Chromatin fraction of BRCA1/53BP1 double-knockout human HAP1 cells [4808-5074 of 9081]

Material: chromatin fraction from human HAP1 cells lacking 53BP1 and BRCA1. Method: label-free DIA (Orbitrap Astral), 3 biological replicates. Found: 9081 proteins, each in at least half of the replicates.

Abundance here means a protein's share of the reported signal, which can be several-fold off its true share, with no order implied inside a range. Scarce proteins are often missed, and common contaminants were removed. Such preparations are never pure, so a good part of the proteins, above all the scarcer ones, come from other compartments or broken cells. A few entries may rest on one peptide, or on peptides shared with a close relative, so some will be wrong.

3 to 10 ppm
* AAMP
* ABCF3
* ABHD13
* ABHD17C
* ACAP2
* ACSS2
* ACVR2A
* ADCK1
* AKAP9
* ALG2
* ALKBH1
* AMER1
* AMMECR1/AMMECR1L
* AMPD2
* ANKRD28
* ANLN
* ANXA4
* ARID5B
* ARK2N
* ASMTL
* ATR
* ATRIP
* ATXN7
* B4GALT4
* B4GALT7
* BABAM1
* BAG4
* BCL2
* BIN1
* BRD1
* BRD8
* C11orf68
* C1GALT1C1
* C2CD2L
* C5orf22
* CACNA2D1
* CASP6
* CASP8
* CASP8AP2
* CCDC88C
* CCZ1B/CCZ1
* CDH6
* CDK17/CDK16
* CDKN2A
* CENPI
* CENPM
* CEP250
* CIR1
* CLASP2
* CLK1
* CLK3
* CLSTN1
* COG2
* COG6
* COX18
* CRELD2
* CROCC
* CTTNBP2NL
* CYFIP2
* DCAF11
* DCTD
* DCTN6
* DMXL1
* DNAJB4
* DOCK1
* DPAGT1
* DPM3
* DYNC2H1
* DYNLT1
* DYRK1A
* EIF4ENIF1
* EMSY
* ENOSF1
* ENY2
* EPHA2
* EPHA4
* EPM2AIP1
* ERAP1
* ERCC3
* FAM91A1
* FBH1
* FBRS
* FBXW11/BTRC
* FNBP1
* FNBP1L
* FNTB
* G6PC3
* GAMT
* GCFC2
* GMPR2
* GRK6
* HELZ
* HID1
* HMBOX1
* HOOK3
* HPCAL1
* HPGD
* IFT172
* IFT27
* IFT74
* IGSF3
* IL6ST
* INPPL1
* ITFG1
* ITPKA
* JMJD6
* KDM6A/UTY
* KIAA1217
* L3HYPDH
* LCMT1
* LCOR
* LDLR
* LLPH
* LMBR1/LMBR1L
* LRP4
* LRRC57
* LRRFIP2
* LYRM7
* LZTFL1
* MAPK3
* MAPKAPK2/MAPKAPK3/PRKX/…
* MAPKAPK3
* MARK1
* MCM10
* MCU
* MED12
* METTL9
* MFSD10
* MGAT1
* MICAL3
* MIEF1
* MOCS2
* MRPS18C
* MSL2
* MT-ND4
* MTMR2
* MTNAP1
* MTRF1L
* MYC
* NDUFA2
* NEDD1
* NEMF
* NFATC1
* NIPA1
* NKTR
* NPEPL1
* NR2C2
* NUBP2
* NUDT8
* OTUD4
* PALM3
* PARL
* PBX3/PBX1
* PDE6D
* PEX13
* PIK3C3
* PIK3CB
* PIP4K2C
* PISD
* PKP2
* PLCL2
* PLIN2
* PPFIA3/PPFIA1
* PPM1E
* PPP1R13B
* PPP2R5A
* PPT2
* PRTFDC1
* PTGR3
* RABGGTA
* RAD51
* RAD51C
* RECQL4
* RHBDF2
* RNASEH2B
* RNASEH2C
* RNFT2
* ROCK2
* RP9
* RPP14
* RTN2
* SAPCD2
* SASS6
* SBF1
* SCLY
* SDC1
* SEC24D
* SERINC1
* SEZ6L2
* SHROOM2
* SIN3B
* SIRT5
* SLC25A16
* SLC25A29
* SLC25A32
* SLC35C1
* SLC39A7
* SLFN11/SLFN5/SLFN13
* SLIT2
* SLX4
* SMAD4
* SMIM13
* SMPD1
* SNF8
* SREK1IP1
* SRGAP2
* SSH3
* STK3
* STX17
* SUOX
* SURF2
* TAF3
* TAF8
* TANC2
* TAOK3
* TBC1D4
* TBC1D5
* TCHP
* TCIRG1
* TGFB1
* TIMP1
* TMEM177
* TMEM223
* TOP3B
* TPPP
* TRAM1
* TRIM13
* TRIM27
* TRIM4
* TRIM56
* TRIOBP
* TRIP4
* TRMT11
* TRUB1
* TTK
* TUBGCP3
* TUBGCP5
* UBE2B
* UBE2J2
* UPRT
* USF1
* USP1
* USP11
* USP13
* USP42
* USP8
* VPS18
* VPS26C
* VPS28
* VPS33A
* VPS51
* WASH6P/WASH4P/WASH3P/…
* WDR4
* WDR73
* WDR74
* WWP2
* ZC3H8
* ZC3HAV1L
* ZCCHC10
* ZDHHC13
* ZFHX3
* ZFYVE19
* ZHX1
* ZNF280D
* ZNF740
* ZNF787
* ZNF830